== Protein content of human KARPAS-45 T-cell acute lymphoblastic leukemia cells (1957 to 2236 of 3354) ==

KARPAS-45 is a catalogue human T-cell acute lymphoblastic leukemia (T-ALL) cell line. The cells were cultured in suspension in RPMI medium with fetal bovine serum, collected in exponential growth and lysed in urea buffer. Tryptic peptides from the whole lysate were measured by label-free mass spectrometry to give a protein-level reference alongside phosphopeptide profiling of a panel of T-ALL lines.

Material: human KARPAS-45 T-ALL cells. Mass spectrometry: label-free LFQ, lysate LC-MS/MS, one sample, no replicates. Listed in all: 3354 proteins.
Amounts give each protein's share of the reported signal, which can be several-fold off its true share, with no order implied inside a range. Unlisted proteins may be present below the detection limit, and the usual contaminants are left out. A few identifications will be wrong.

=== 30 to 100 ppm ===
* AFG3L2/ANK2
* CMTR1
* CSTF2
* HM13
* LIMK2
* MCRIP1
* NIT2
* NSDHL
* TUBGCP3
* UBXN7
* WDR26
* ZC3H14

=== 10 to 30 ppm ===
* AAAS
* AAMP
* ACAA1
* AGFG1
* AKAP8
* ALMS1
* ANKHD1
* ANKLE2
* APLP2
* ARFGAP1
* ARL6IP4
* ARL8A
* ASMTL
* BCKDHA
* BDH2
* BIRC5
* BRCC3
* BZW1
* CALCOCO2
* CCDC12
* CDC73
* CDCA8
* CDKN2AIP
* CDKN2C
* CEP43
* CFAP20
* CGGBP1
* CHAMP1
* CHCHD5
* CHD1
* CHMP5
* CIAO2B
* CISD2
* CIT
* CLASP2
* CLPX
* CNOT2
* CNOT3
* COA7
* COASY
* CPOX
* CRNKL1
* CRYBG1
* CSTF3
* CYCS
* DACH1
* DAD1
* DAXX
* DCP1A
* DCPS
* DCTN3
* DDX20
* DHX38
* DIDO1
* DNAAF5
* DNAJC11
* DNAJC3
* DPM1
* DYRK1A/DYRK1B
* EFL1
* EHMT1
* EIF2B2
* EIF2B4
* ELF1/ELF4
* ELP2
* EMC1
* ERBIN/LRRC7
* EXOC5
* EXOSC1
* EXOSC2
* EXOSC3
* EXOSC8
* FAF2
* FAM136A
* FBXO22
* FHIP2A
* FIBP
* FMNL1/FMNL2
* FN3KRP
* FXR2
* GAK
* GBF1
* GEMIN4
* GET4
* GIGYF2
* GINS4
* GLB1/GLB1L
* GNL1
* GNL3
* GOLPH3
* GPKOW
* GPX1
* GTF2B
* GTF3C3
* HACD3
* HAGH
* HDLBP
* HEXIM1
* HGH1
* HIBADH
* HIBCH
* HLA-C
* HMOX2
* HPF1
* HS2ST1
* INCENP
* IPO9
* IRGQ
* ISOC2
* ITGA4
* IVD
* IWS1
* KAT7
* KGD4
* KIFBP
* KPNA6
* KRI1
* LAIR1/LAIR2
* LAMTOR3
* LAMTOR5
* LANCL2
* LAS1L
* LPXN
* LSM14B
* LYPLA2
* LYRM7
* MACF1
* MAD1L1
* MAGED2/TRO
* MAP1S
* MBD3
* MMUT
* MORF4L1
* MRPL11
* MRPL13
* MRPL3
* MRPL37
* MRPL45
* MRPL49
* MT-ATP8
* MTA3
* MTX2
* NCAPD3
* NCBP2
* NDC80
* NDUFA2
* NDUFA6
* NDUFB4
* NDUFB8
* NECAP2
* NEDD1
* NELFA
* NELFCD
* NFKB1
* NFYC
* NIF3L1
* NOC2L
* NOL6
* NOL9
* NOP10
* NUP58
* OCIAD1
* OGA
* OGFOD1
* OGFR
* OSTF1
* PAAF1
* PCYT1A/PCYT1B
* PDCD11
* PDCD4
* PDPR
* PIH1D1
* PIK3R1/PIK3R3
* POLE3
* POLR1C
* POLR1F
* POLR2I
* PPHLN1
* PRIM1
* PRIM2
* PRKAA1
* PRKAG1
* PRKD2/PRKD1/CDKL1/…
* PRRC1
* PSMG3
* PSPH
* PTCD3
* PTRH2
* PUM1
* PURA
* QRICH1
* RAB10
* RAB27A
* RAB35
* RABIF
* RBBP5
* RBM27
* RDH11
* RMND5A
* RSBN1
* RSF1
* RSRC2
* RSU1
* S100A11
* SAP30BP
* SCO1
* SEC11A
* SEC24A
* SEC24B
* SEPTIN11
* SH3GLB1
* SLC1A4
* SLTM
* SMYD3
* SNAP29
* SNX27
* SOD2
* SPC25
* SPCS2
* SPCS3
* SRPK2
* SS18
* SSNA1
* SSU72
* STAMBP
* STAU2
* STRBP
* STRN
* STT3B
* SUPT4H1
* SYNE2
* TACO1
* TAOK3
* TAPBP
* TBRG4
* THOC7
* TIMM8A
* TJP2
* TMA16
* TMEM263
* TMEM87A
* TNPO2
* TRNT1
* TRRAP
* TUBGCP2
* TXLNG
* TXN2
* TXNDC9
* UBFD1
* UBR5
* UBXN4
* UFL1
* UGDH
* USP13
* UTP18
* VAPB
* VASP
* VPS28
* VPS36
* WASF2
* WDR18
* WDR74
* WDR75
* WNK1/WNK4
* YBX3
* YTHDF3
* ZC3H11A
* ZNRD2